VIT_17s0000g01780 Mitochondrial pyruvate carrier, Vitis vinifera

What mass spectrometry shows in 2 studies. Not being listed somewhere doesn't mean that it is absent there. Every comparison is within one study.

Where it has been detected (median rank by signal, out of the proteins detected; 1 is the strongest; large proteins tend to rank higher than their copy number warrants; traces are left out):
berry mesocarp | #790 of 1400 (1 study)
leaf | #1800 of 2900 (1 study)
leaf (Vitis vinifera with Grapevine red blotch virus) | #2100 of 3000 (1 study)

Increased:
veraison vs pre-veraison — berry mesocarp of Niagara Rosada grapevine — 1.9x (n=3)
post-veraison vs pre-veraison — berry mesocarp of Niagara Rosada grapevine — 2.4x (n=3)